DG 17:0_18:1

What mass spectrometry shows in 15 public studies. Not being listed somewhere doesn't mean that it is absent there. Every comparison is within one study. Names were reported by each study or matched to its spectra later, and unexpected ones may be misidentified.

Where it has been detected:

liver (Mus musculus)	3 studies
brain (Mus musculus)	2 studies
basal ganglia (Mus musculus)	2 studies
cerebellum (Mus musculus)	2 studies
hippocampus (Mus musculus)	2 studies
hypothalamus (Mus musculus)	2 studies
medulla (Mus musculus)	2 studies
midbrain (Mus musculus)	2 studies
pons (Mus musculus)	2 studies
thalamus (Mus musculus)	2 studies
whole body (Haemonchus contortus)	1 study
HEK293 cells (Homo sapiens)	1 study
subcutaneous adipose tissue (Homo sapiens)	1 study
visceral adipose tissue (Homo sapiens)	1 study
melanoma xenograft tumor (Homo sapiens with Mus musculus)	1 study
A375 cells (Homo sapiens)	1 study
blood plasma (Homo sapiens)	1 study
MIA PaCa-2 cells (Homo sapiens)	1 study
white adipose tissue (Homo sapiens)	1 study
adrenal gland (Mus musculus)	1 study
brown adipose tissue (Mus musculus)	1 study
kidney (Mus musculus)	1 study
small intestine (Mus musculus)	1 study
white adipose tissue (Mus musculus)	1 study
cerebral cortex (Mus musculus)	1 study
olfactory bulb (Mus musculus)	1 study
blood plasma (Mus musculus)	1 study
inguinal adipose tissue (Mus musculus)	1 study
perigonadal adipose tissue (Mus musculus)	1 study
liver tumor (Mus musculus)	1 study
CD8+ T cells (Mus musculus)	1 study

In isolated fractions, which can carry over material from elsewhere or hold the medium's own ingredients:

skeletal muscle, mitochondria (Mus musculus)	1 study

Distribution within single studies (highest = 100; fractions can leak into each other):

Mus musculus: medulla 100, pons 91, cerebellum 84, thalamus 78, down to olfactory bulb 9

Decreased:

long-chain triglyceride ketogenic diet vs control diet — plasma of mice bearing WM3000 human melanoma xenografts — 1.6x (n=12)
phosphoethanolamine (1 day) vs control medium — activated OT-I CD8+ T cells from mice expanded in culture — 4.7x (n=5)
phosphoethanolamine (3 days) vs control medium — activated OT-I CD8+ T cells from mice expanded in culture — 5.7x (n=5)
phosphoethanolamine (5 days) vs control medium — activated OT-I CD8+ T cells from mice expanded in culture — 6.2x (n=5)

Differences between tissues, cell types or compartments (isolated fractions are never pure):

cerebellum vs cerebral cortex — brain regions of 92-week-old wild-type C57BL/6N mice — 3x higher (n=16)